== oma-1, CCCH-type zinc finger protein oma-1, Caenorhabditis elegans [G5EC86] ==

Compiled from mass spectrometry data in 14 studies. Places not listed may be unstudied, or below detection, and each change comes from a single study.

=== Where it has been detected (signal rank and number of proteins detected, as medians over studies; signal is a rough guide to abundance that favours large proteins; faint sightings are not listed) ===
whole organism  rank 1900 of 4500 (3 studies, 1600 to 2100)
gonad  rank 1700 of 2500 (1 study)
whole body  rank 2700 of 5100 (3 studies, 2000 to 3000)
whole animal  rank 2700 of 5200 (2 studies, 2600 to 2800)

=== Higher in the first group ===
1-day-old adult Caenorhabditis elegans wild-type worms; cisplatin (300 ug/ml, 6 h) vs untreated: 1.9-fold (n=4)

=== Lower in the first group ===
insoluble protein aggregates from Caenorhabditis elegans; day 6 vs day 0, wild type: 1.5-fold (n=3)
whole adult Caenorhabditis elegans worms fed E. coli HT115; tif-1A RNAi vs control RNAi at adult day 12: 2.9-fold (n=5)
whole adult Caenorhabditis elegans worms fed E. coli HT115; ncl-1 RNAi vs control RNAi at adult day 2: 1.6-fold (n=5)
whole adult Caenorhabditis elegans worms fed E. coli HT115; ncl-1 RNAi vs control RNAi at adult day 12: 1.6-fold (n=5)
whole wild-type Caenorhabditis elegans worms grown on E. coli; metformin (100 mM) vs untreated, in wild-type worms: 1.9-fold (n=3)

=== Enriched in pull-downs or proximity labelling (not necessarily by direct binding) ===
anti-GFP pull-downs from embryos of Caenorhabditis elegans; MEG-1::GFP pull-down vs untagged N2 control: quantified only in MEG-1::GFP (n=2)
streptavidin pull-downs of biotinylated proteins from whole Caenorhabditis elegans animals; DAF-16::TurboID pull-down vs control line pull-down, wild-type background: quantified only in DAF-16 wild type (n=3)
streptavidin pull-downs of biotinylated proteins from whole Caenorhabditis elegans animals; DAF-16::TurboID pull-down in daf-2(e1370) vs control line pull-down: quantified only in DAF-16 daf-2 (n=3)
oligo(dT) pull-downs from young adult vhl-1(ok161) mutant Caenorhabditis elegans worms; UV-crosslinked vs non-crosslinked oligo(dT) capture, vhl-1(ok161) mutant: 32-fold (n=2)